Title: At2g27730 – Uncharacterized protein At2g27730, mitochondrial, Arabidopsis thaliana [Q9ZUX4]

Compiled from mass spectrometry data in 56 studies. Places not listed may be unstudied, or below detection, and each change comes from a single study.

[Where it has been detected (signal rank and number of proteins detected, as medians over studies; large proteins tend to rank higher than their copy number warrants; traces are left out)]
cultured cells; no. 160 of 3500 (3 studies, 74 to 220)
cell suspension culture; no. 210 of 4800 (1 study)
embryo; no. 160 of 1900 (1 study)
mature pollen; no. 270 of 3700 (1 study)
dry seed; no. 270 of 2800 (1 study)
seed; no. 540 of 4400 (2 studies, 320 to 760)
seedling; no. 880 of 3900 (16 studies, middle half 440 to 1700)
leaf; no. 1000 of 2900 (8 studies, middle half 350 to 1500)
whole plant; no. 1400 of 4800 (4 studies, 480 to 5700)
seedling (Arabidopsis thaliana with Actinacidiphila cocklensis); no. 1100 of 2400 (1 study)
shoot; no. 1600 of 4100 (4 studies, 1000 to 2400)
root; no. 1800 of 4800 (5 studies, 730 to 2500)
seedling (Arabidopsis thaliana with Actinacidiphila bryophytorum); no. 1300 of 2400 (1 study)
leaf epidermis (Arabidopsis thaliana with Fusarium graminearum); no. 1700 of 3600 (1 study)
leaf epidermis; no. 2100 of 3700 (1 study)
rosette; no. 2200 of 3800 (3 studies, 400 to 2500)

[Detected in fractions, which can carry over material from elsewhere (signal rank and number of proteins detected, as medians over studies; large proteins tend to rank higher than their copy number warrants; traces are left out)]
chloroplasts; no. 36 of 3700 (1 study)
pollen, mitochondria; no. 83 of 880 (1 study)
leaf, membranes; no. 270 of 2600 (1 study)
seed, polysomes; no. 500 of 5300 (1 study)
leaf, thylakoid membranes; no. 290 of 1600 (2 studies, 270 to 310)
root, plasma membrane; no. 890 of 4800 (1 study)
shoot, thylakoids; no. 710 of 2600 (1 study)
seed, monosomes; no. 1400 of 5900 (1 study)

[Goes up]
whole Arabidopsis thaliana plants | var1-1 mutant vs wild type, under cold stress at 12 °C | 2.3-fold (n=3)
Arabidopsis thaliana Col-0 plants | carbon starvation vs control with carbon | 1.7-fold (n=4)
Arabidopsis thaliana plants | carbon starvation vs control with carbon, in atg7 knockout | 72-fold (n=4)
Arabidopsis thaliana plants | carbon starvation vs control with carbon, in atg8 nine-gene mutant | 1.7-fold (n=4)

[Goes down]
whole seedlings of Arabidopsis thaliana Col-0 grown 3 days in the dark | 72 h white light vs 0 h (etiolated) | 1.7-fold (n=3)
whole seedlings of Arabidopsis thaliana Col-0 grown 3 days in the dark | 96 h white light vs 0 h (etiolated) | 1.9-fold (n=3)
3-day-old Arabidopsis thaliana seedlings | bpg2 mutant with heterozygous uS10c deletion vs wild type | 3.3-fold (n=3)

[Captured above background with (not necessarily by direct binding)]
anti-GFP pull-downs from three-week-old Arabidopsis thaliana plants | SWI3D-YFP pull-down vs YFP-only control | 3.3-fold (n=3)